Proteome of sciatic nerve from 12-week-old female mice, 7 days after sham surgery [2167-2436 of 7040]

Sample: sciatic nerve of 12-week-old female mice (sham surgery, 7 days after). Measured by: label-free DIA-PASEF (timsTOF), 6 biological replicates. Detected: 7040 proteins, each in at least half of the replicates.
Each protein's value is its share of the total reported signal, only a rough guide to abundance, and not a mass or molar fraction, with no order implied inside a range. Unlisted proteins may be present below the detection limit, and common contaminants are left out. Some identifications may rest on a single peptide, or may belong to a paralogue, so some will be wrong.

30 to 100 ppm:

| symbol | description |
| --- | --- |
| Abcg2 | Broad substrate specificity ATP-binding cassette transporter ABCG2 |
| Acad10 | Acyl-CoA dehydrogenase family member 10 |
| Acad9 | Complex I assembly factor ACAD9, mitochondrial |
| Ace | Angiotensin-converting enzyme |
| Acsf2 | Medium-chain acyl-CoA ligase ACSF2, mitochondrial |
| Afg3l2 | Mitochondrial inner membrane m-AAA protease component AFG3L2 |
| Aldh1a3 | Retinaldehyde dehydrogenase 3 |
| Ano10 | Anoctamin-10 |
| Ap3b1 | AP-3 complex subunit beta-1 |
| Apeh | Acylamino-acid-releasing enzyme |
| Apob | Apolipoprotein B-100 |
| Apool | MICOS complex subunit Mic27 |
| Araf | Serine/threonine-protein kinase A-Raf |
| Arfgap2 | ADP-ribosylation factor GTPase-activating protein 2 |
| Arglu1 | Arginine and glutamate-rich protein 1 |
| Arhgef6/Arhgef7 | Rho guanine nucleotide exchange factor 6 |
| Arl2 | ADP-ribosylation factor-like protein 2 |
| Atad1 | Outer mitochondrial transmembrane helix translocase |
| Atg4b | Cysteine protease ATG4B |
| Atg7 | Ubiquitin-like modifier-activating enzyme ATG7 |
| Atp13a1 | Endoplasmic reticulum transmembrane helix translocase |
| Atp6v1f | V-type proton ATPase subunit F |
| Atp6v1g1 | V-type proton ATPase subunit G 1 |
| Atp8a1 | Phospholipid-transporting ATPase IA |
| Bag3 | BAG family molecular chaperone regulator 3 |
| Bdh1 | D-beta-hydroxybutyrate dehydrogenase, mitochondrial |
| Bphl | Serine hydrolase BPHL |
| Brsk2 | Serine/threonine-protein kinase BRSK2 |
| Btf3l4 | Transcription factor BTF3 homolog 4 |
| C1s1/C1s2 | Complement C1s-1 subcomponent |
| C5 | Complement C5 |
| Cadps | Calcium-dependent secretion activator 1 |
| Carhsp1 | Calcium-regulated heat stable protein 1 |
| Casp8 | Caspase-8 |
| Cc2d1b | Coiled-coil and C2 domain-containing protein 1B |
| Cd248 | Endosialin |
| Cd55 | Complement decay-accelerating factor, GPI-anchored |
| Cdc5l | Cell division cycle 5-like protein |
| Chp1 | Calcineurin B homologous protein 1 |
| Clip2 | CAP-Gly domain-containing linker protein 2 |
| Cluh | Clustered mitochondria protein homolog |
| Clybl | Citramalyl-CoA lyase, mitochondrial |
| Cnot1 | CCR4-NOT transcription complex subunit 1 |
| Cntn2 | Contactin-2 |
| Col6a6 | Collagen alpha-6(VI) chain |
| Cops7a | COP9 signalosome complex subunit 7a |
| Copz1 | Coatomer subunit zeta-1 |
| Copz2 | Coatomer subunit zeta-2 |
| Cpn1 | Carboxypeptidase N catalytic chain |
| Crtap | Cartilage-associated protein |
| Cryzl2 | Quinone oxidoreductase-like protein 2 |
| Csad | Cysteine sulfinic acid decarboxylase |
| Cst3 | Cystatin-C |
| Cul3 | Cullin-3 |
| Dcakd | Dephospho-CoA kinase domain-containing protein |
| Dclk2 | Serine/threonine-protein kinase DCLK2 |
| Dctn5 | Dynactin subunit 5 |
| Dcun1d1 | DCN1-like protein 1 |
| Ddx19a | ATP-dependent RNA helicase DDX19A |
| Dis3l2 | DIS3-like exonuclease 2 |
| Dnajb1 | DnaJ homolog subfamily B member 1 |
| Dock7 | Dedicator of cytokinesis protein 7 |
| Dock9 | Dedicator of cytokinesis protein 9 |
| Drg2 | Developmentally-regulated GTP-binding protein 2 |
| Ebp | 3-beta-hydroxysteroid-Delta(8),Delta(7)-isomerase |
| Echdc1 | Ethylmalonyl-CoA decarboxylase |
| Efnb1 | Ephrin-B1 |
| Ehbp1 | EH domain-binding protein 1 |
| Eif4g2 | Eukaryotic translation initiation factor 4 gamma 2 |
| Emc1 | ER membrane protein complex subunit 1 |
| Emd | Emerin |
| Enoph1 | Enolase-phosphatase E1 |
| Epb41l1 | Band 4.1-like protein 1 |
| Ephx2 | Bifunctional epoxide hydrolase 2 |
| Erap1 | Endoplasmic reticulum aminopeptidase 1 |
| Fam114a1 | Protein Noxp20 |
| Fam177a1 | Protein FAM177A1 |
| Farp1 | FERM, ARHGEF and pleckstrin domain-containing protein 1 |
| Farsa | Phenylalanine--tRNA ligase alpha subunit |
| Farsb | Phenylalanine--tRNA ligase beta subunit |
| Fkbp11 | Peptidyl-prolyl cis-trans isomerase FKBP11 |
| Fkbp1b | Peptidyl-prolyl cis-trans isomerase FKBP1B |
| Flii | Protein flightless-1 homolog |
| Fmo2 | Dimethylaniline monooxygenase [N-oxide-forming] 2 |
| Fntb | Protein farnesyltransferase subunit beta |
| Gclc | Glutamate--cysteine ligase catalytic subunit |
| Gfpt1 | Glutamine--fructose-6-phosphate aminotransferase [isomerizing] 1 |
| Gfpt2 | Glutamine--fructose-6-phosphate aminotransferase [isomerizing] 2 |
| Ghitm | Growth hormone-inducible transmembrane protein |
| Glb1 | Beta-galactosidase |
| Gm10881 |  |
| Gnl1 | Guanine nucleotide-binding protein-like 1 |
| Gorasp2 | Golgi reassembly-stacking protein 2 |
| Gpc4/Gpc6 | Glypican-4 |
| Gphn | Gephyrin |
| Grhpr | Glyoxylate reductase/hydroxypyruvate reductase |
| Gsk3a/Gsk3b | Glycogen synthase kinase-3 alpha |
| Gskip | GSK3B-interacting protein |
| Gss | Glutathione synthetase |
| Gstk1 | Glutathione S-transferase kappa 1 |
| Gtf2i | General transcription factor II-I |
| Gusb | Beta-glucuronidase |
| Hebp1 | Heme-binding protein 1 |
| Hook2 | Protein Hook homolog 2 |
| Hspa12b | Heat shock 70 kDa protein 12B |
| Ifit1 | Antiviral innate immune response effector IFIT1 |
| Ifitm2 | Interferon-induced transmembrane protein 2 |
| Igf2r | Cation-independent mannose-6-phosphate receptor |
| Igfbp5 | Insulin-like growth factor-binding protein 5 |
| Igkv12-41 | Immunoglobulin kappa chain variable 12-41 |
| Il6st | Interleukin-6 receptor subunit beta |
| Ipo9 | Importin-9 |
| Itgam | Integrin alpha-M |
| Itgb3 | Integrin beta-3 |
| Kank4 | KN motif and ankyrin repeat domain-containing protein 4 |
| Kcna1 | Potassium voltage-gated channel subfamily A member 1 |
| Kirrel1 | Kin of IRRE-like protein 1 |
| Lclat1 | Lysocardiolipin acyltransferase 1 |
| Lgals3bp | Galectin-3-binding protein |
| Lipa | Lysosomal acid lipase/cholesteryl ester hydrolase |
| Lipe | Hormone-sensitive lipase |
| Lnpep | Leucyl-cystinyl aminopeptidase |
| Lpar1 | Lysophosphatidic acid receptor 1 |
| Lrrc1/Scrib | Leucine-rich repeat-containing protein 1 |
| Lrsam1 | E3 ubiquitin-protein ligase LRSAM1 |
| Lsm2 | U6 snRNA-associated Sm-like protein LSm2 |
| Lsm4 | U6 snRNA-associated Sm-like protein LSm4 |
| Lypla2 | Acyl-protein thioesterase 2 |
| Lzic | Protein LZIC |
| Lztfl1 | Leucine zipper transcription factor-like protein 1 |
| Macroh2a2 | Core histone macro-H2A.2 |
| Map1s | Microtubule-associated protein 1S |
| Map4k4 | Mitogen-activated protein kinase kinase kinase kinase 4 |
| Map7d2 | MAP7 domain-containing protein 2 |
| Mb | Myoglobin |
| Mccc2 | Methylcrotonoyl-CoA carboxylase beta chain, mitochondrial |
| Mdp1 | Magnesium-dependent phosphatase 1 |
| Mecr | Enoyl-[acyl-carrier-protein] reductase, mitochondrial |
| Mfap4 | Microfibril-associated glycoprotein 4 |
| Micos13 | MICOS complex subunit MIC13 |
| Mmp2 | 72 kDa type IV collagenase |
| Mob2 | MOB kinase activator 2 |
| Mob4 | MOB-like protein phocein |
| Mogs | Mannosyl-oligosaccharide glucosidase |
| Mta2 | Metastasis-associated protein MTA2 |
| Mtmr2 | Phosphatidylinositol-3,5-bisphosphate 3-phosphatase MTMR2 |
| Mtmr9 | Myotubularin-related protein 9 |
| Mtnd4 | NADH-ubiquinone oxidoreductase chain 4 |
| Mtx1 | Metaxin-1 |
| Myg1 | MYG1 exonuclease |
| Nagk | N-acetyl-D-glucosamine kinase |
| Naprt | Nicotinate phosphoribosyltransferase |
| Ncoa5 | Nuclear receptor coactivator 5 |
| Ndufa5 | NADH dehydrogenase [ubiquinone] 1 alpha subcomplex subunit 5 |
| Ndufa7 | NADH dehydrogenase [ubiquinone] 1 alpha subcomplex subunit 7 |
| Ndufb1 | NADH dehydrogenase [ubiquinone] 1 beta subcomplex subunit 1 |
| Ndufc2 | NADH dehydrogenase [ubiquinone] 1 subunit C2 |
| Necap2 | Adaptin ear-binding coat-associated protein 2 |
| Nedd8 | Ubiquitin-like protein NEDD8 |
| Nherf2 | Na(+)/H(+) exchange regulatory cofactor NHE-RF2 |
| Nipsnap3b | Protein NipSnap homolog 3B |
| Nln | Neurolysin, mitochondrial |
| Nmral1 | NmrA-like family domain-containing protein 1 |
| Nmt1 | Glycylpeptide N-tetradecanoyltransferase 1 |
| Nomo1 | BOS complex subunit NOMO1 |
| Nop56 | Nucleolar protein 56 |
| Nrbp2 | Nuclear receptor-binding protein 2 |
| Osbp | Oxysterol-binding protein 1 |
| P4ha2 | Prolyl 4-hydroxylase subunit alpha-2 |
| Pabpn1 | Polyadenylate-binding protein 2 |
| Pafah1b3 | Platelet-activating factor acetylhydrolase IB subunit alpha1 |
| Palld | Palladin |
| Pcna | Proliferating cell nuclear antigen |
| Pcp4 | Calmodulin regulator protein PCP4 |
| Pcyox1l | Prenylcysteine oxidase 1-like |
| Pdia5 | Protein disulfide-isomerase A5 |
| Pdxdc1 | Pyridoxal-dependent decarboxylase domain-containing protein 1 |
| Pip4k2c | Phosphatidylinositol 5-phosphate 4-kinase type-2 gamma |
| Pitpnb | Phosphatidylinositol transfer protein beta isoform |
| Plcd1 | 1-phosphatidylinositol 4,5-bisphosphate phosphodiesterase delta-1 |
| Plod1 | Procollagen-lysine,2-oxoglutarate 5-dioxygenase 1 |
| Plod3 | Multifunctional procollagen lysine hydroxylase and glycosyltransferase LH3 |
| Pltp | Phospholipid transfer protein |
| Plxnb1 | Plexin-B1 |
| Pml | Protein PML |
| Poglut3 | Protein O-glucosyltransferase 3 |
| Pon2 | Serum paraoxonase/arylesterase 2 |
| Ppm1b | Protein phosphatase 1B |
| Ppp2r5b | Serine/threonine-protein phosphatase 2A 56 kDa regulatory subunit beta isoform |
| Prkag1 | 5'-AMP-activated protein kinase subunit gamma-1 |
| Prkar2b | cAMP-dependent protein kinase type II-beta regulatory subunit |
| Prkg1 | cGMP-dependent protein kinase 1 |
| Procr | Endothelial protein C receptor |
| Prpsap2 | Phosphoribosyl pyrophosphate synthase-associated protein 2 |
| Psmd8 | 26S proteasome non-ATPase regulatory subunit 8 |
| Pspc1 | Paraspeckle component 1 |
| Pter | N-acetyltaurine hydrolase |
| Ptprc | Receptor-type tyrosine-protein phosphatase C |
| Pygl/Pygm | Glycogen phosphorylase, liver form |
| Qars1 | Glutamine--tRNA ligase |
| Rab3d | Ras-related protein Rab-3D |
| Rab4b | Ras-related protein Rab-4B |
| Rangap1 | Ran GTPase-activating protein 1 |
| Rbbp9 | Serine hydrolase RBBP9 |
| Rcn2 | Reticulocalbin-2 |
| Rnf213 | E3 ubiquitin-protein ligase RNF213 |
| Rpl36 | Large ribosomal subunit protein eL36 |
| Rraga/Rragb | Ras-related GTP-binding protein A |
| Sae1 | SUMO-activating enzyme subunit 1 |
| Samm50 | Sorting and assembly machinery component 50 homolog |
| Scd1 | Acyl-CoA desaturase 1 |
| Scrn2 | Secernin-2 |
| Selenoi | Ethanolaminephosphotransferase 1 |
| Selenop | Selenoprotein P |
| Serpina3m | Serine protease inhibitor A3M |
| Sfrp5 | Secreted frizzled-related protein 5 |
| Slc25a22 | Mitochondrial glutamate carrier 1 |
| Slc27a4 | Long-chain fatty acid transport protein 4 |
| Sltm | SAFB-like transcription modulator |
| Smtn | Smoothelin |
| Snrpa | U1 small nuclear ribonucleoprotein A |
| Snrpb/Snrpn | Small nuclear ribonucleoprotein-associated protein B |
| Snx27 | Sorting nexin-27 |
| Snx4 | Sorting nexin-4 |
| Snx9 | Sorting nexin-9 |
| Spag9 | C-Jun-amino-terminal kinase-interacting protein 4 |
| Spast | Spastin |
| Srgap2 | SLIT-ROBO Rho GTPase-activating protein 2 |
| Srp54 | Signal recognition particle subunit SRP54 |
| Srp68 | Signal recognition particle subunit SRP68 |
| Stat5a/Stat5b | Signal transducer and activator of transcription 5A |
| Stx2 | Syntaxin-2 |
| Svip | Small VCP/p97-interacting protein |
| Swap70 | Switch-associated protein 70 |
| Syk | Tyrosine-protein kinase SYK |
| Tacc1 | Transforming acidic coiled-coil-containing protein 1 |
| Taok3 | Serine/threonine-protein kinase TAO3 |
| Thbs1 | Thrombospondin-1 |
| Thbs2 | Thrombospondin-2 |
| Thnsl2 | Threonine synthase-like 2 |
| Tmem165 | Putative divalent cation/proton antiporter TMEM165 |
| Tmem19 | Transmembrane protein 19 |
| Tmx4 | Thioredoxin-related transmembrane protein 4 |
| Tollip | Toll-interacting protein |
| Tomm40 | Mitochondrial import receptor subunit TOM40 homolog |
| Trappc3 | Trafficking protein particle complex subunit 3 |
| Trim2 | Tripartite motif-containing protein 2 |
| Trip10 | Cdc42-interacting protein 4 |
| Tsg101 | Tumor susceptibility gene 101 protein |
| Ttll12 | Tubulin--tyrosine ligase-like protein 12 |
| Uap1 | UDP-N-acetylhexosamine pyrophosphorylase |
| Ube2d1 | Ubiquitin-conjugating enzyme E2 D1 |
| Ubfd1 | Ubiquitin domain-containing protein UBFD1 |
| Ubl5 | Ubiquitin-like protein 5 |
| Ubr4 | E3 ubiquitin-protein ligase UBR4 |
| Ugt1a7 | UDP-glucuronosyltransferase 1A7 |
| Umps | Uridine 5'-monophosphate synthase |
| Vps18 | Vacuolar protein sorting-associated protein 18 homolog |
| Vps36 | Vacuolar protein-sorting-associated protein 36 |
| Vps37a | Vacuolar protein sorting-associated protein 37A |
| Vwa8 | von Willebrand factor A domain-containing protein 8 |
| Vwf | von Willebrand factor |
| Wdfy1 | WD repeat and FYVE domain-containing protein 1 |
| Wdr48 | WD repeat-containing protein 48 |
| Xpnpep2 | Xaa-Pro aminopeptidase 2 |
| Xpo7 | Exportin-7 |
| Yif1b | Protein YIF1B |
| Zmpste24 | CAAX prenyl protease 1 homolog |
| Znf207 | BUB3-interacting and GLEBS motif-containing protein ZNF207 |
| Znf830 | Zinc finger protein 830 |